CHD1-associated chromatin proteins in human prostate cancer cells captured by cross-linked immunoprecipitation (RIME)

CHD1 is an ATP-dependent chromatin remodeler whose chromodomains bind histone H3 trimethylated at lysine 4, a mark of active promoters; the CHD1 gene is frequently deleted in prostate cancer. Here, prostate cancer cells were fixed with formaldehyde so that proteins sitting together on chromatin stay attached. Chromatin complexes were pulled down with an anti-CHD1 antibody and compared with pull-downs using non-specific IgG.

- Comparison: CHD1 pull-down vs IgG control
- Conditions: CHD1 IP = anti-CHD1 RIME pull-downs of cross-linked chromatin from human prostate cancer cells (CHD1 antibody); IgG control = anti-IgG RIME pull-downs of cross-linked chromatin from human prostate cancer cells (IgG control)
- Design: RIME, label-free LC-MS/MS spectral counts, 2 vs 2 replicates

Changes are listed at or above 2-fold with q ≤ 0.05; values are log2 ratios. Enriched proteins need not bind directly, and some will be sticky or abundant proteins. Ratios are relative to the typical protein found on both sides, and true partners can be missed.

Of 1441 proteins tested, 52 were enriched.

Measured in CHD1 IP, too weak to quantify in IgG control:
- CHD1 – Chromodomain-helicase-DNA-binding protein 1 | 2/2 replicates
- UBTF – Nucleolar transcription factor 1 | 2/2 replicates
- CIZ1 – Cip1-interacting zinc finger protein | 2/2 replicates
- CHD2 – Chromodomain-helicase-DNA-binding protein 2 | 2/2 replicates
- SMC1A – Structural maintenance of chromosomes protein 1A | 2/2 replicates
- SMC3 – Structural maintenance of chromosomes protein 3 | 2/2 replicates
- DDX42 – ATP-dependent RNA helicase DDX42 | 2/2 replicates
- RTF1 – RNA polymerase-associated protein RTF1 homolog | 2/2 replicates
- SIN3A – Paired amphipathic helix protein Sin3a | 2/2 replicates
- SART3 – Spliceosome associated factor 3, U4/U6 recycling protein | 2/2 replicates
- WDR70 – WD repeat-containing protein 70 | 2/2 replicates
- NOMO2 – BOS complex subunit NOMO2 | 2/2 replicates
- POLR2B – DNA-directed RNA polymerase II subunit RPB2 | 2/2 replicates
- PNN – Pinin | 2/2 replicates
- NMNAT1 – Nicotinamide/nicotinic acid mononucleotide adenylyltransferase 1 | 2/2 replicates
- CBX5 – Chromobox protein homolog 5 | 2/2 replicates
- HSBP1 – Heat shock factor-binding protein 1 | 2/2 replicates
- TOP2B – DNA topoisomerase 2-beta | 2/2 replicates
- SMU1 – WD40 repeat-containing protein SMU1 | 2/2 replicates
- TNRC18 – Trinucleotide repeat-containing gene 18 protein | 2/2 replicates
- SSRP1 – FACT complex subunit SSRP1 | 2/2 replicates
- NAT10 – RNA cytidine acetyltransferase | 2/2 replicates
- DDX24 – ATP-dependent RNA helicase DDX24 | 2/2 replicates
- TRA2A – Transformer-2 protein homolog alpha | 2/2 replicates
- SF3B1 – Splicing factor 3B subunit 1 | 2/2 replicates
- ELOA – Elongin-A | 2/2 replicates
- MCM7 – DNA replication licensing factor MCM7 | 2/2 replicates
- SIRT1 – NAD-dependent protein deacetylase sirtuin-1 | 2/2 replicates
- PRPF6 – Pre-mRNA-processing factor 6 | 2/2 replicates
- PBRM1 – Protein polybromo-1 | 2/2 replicates
- ACIN1 – Apoptotic chromatin condensation inducer in the nucleus | 2/2 replicates
- SON – Protein SON | 2/2 replicates
- TCEA1 – Transcription elongation factor A protein 1 | 2/2 replicates
- SRSF4 – Serine/arginine-rich splicing factor 4 | 2/2 replicates
- BAZ1B – Tyrosine-protein kinase BAZ1B | 2/2 replicates
- TAF15 – TATA-binding protein-associated factor 2N | 2/2 replicates
- NSUN2 – RNA cytosine C(5)-methyltransferase NSUN2 | 2/2 replicates
- CBX1 – Chromobox protein homolog 1 | 2/2 replicates
- WDHD1 – WD repeat and HMG-box DNA-binding protein 1 | 2/2 replicates
- LIG3 – DNA ligase 3 | 2/2 replicates
- PHF8 – Histone lysine demethylase PHF8 | 2/2 replicates
- CCAR1 – Cell division cycle and apoptosis regulator protein 1 | 2/2 replicates
- MFAP1 – Microfibrillar-associated protein 1 | 2/2 replicates
- ARL6IP4 – ADP-ribosylation factor-like protein 6-interacting protein 4 | 2/2 replicates
- PFKFB1 – 6-phosphofructo-2-kinase/fructose-2,6-bisphosphatase 1 | 2/2 replicates
- SART1 – U4/U6.U5 tri-snRNP-associated protein 1 | 2/2 replicates
- CHD4 – Chromodomain-helicase-DNA-binding protein 4 | 2/2 replicates
- HCFC1 – Host cell factor 1 | 2/2 replicates
- SMARCA5 – SWI/SNF-related matrix-associated actin-dependent regulator of chromatin subfamily A member 5 | 2/2 replicates
- MKI67 – Proliferation marker protein Ki-67 | 2/2 replicates
- POLR2A – DNA-directed RNA polymerase II subunit RPB1 | 2/2 replicates
- ZC3H18 – Zinc finger CCCH domain-containing protein 18 | 2/2 replicates

The bait CHD1 heads the list. RTF1, a subunit of the PAF1 elongation complex known to recruit CHD1 to transcribed genes, is also enriched, as are the co-repressor SIN3A, the cohesin core subunits SMC1A and SMC3, and the rDNA transcription factor UBTF. Because cross-linking also captures neighbours on the same stretch of chromatin, not every enriched protein binds CHD1 directly, and the closely related CHD2 may partly reflect peptides shared with CHD1.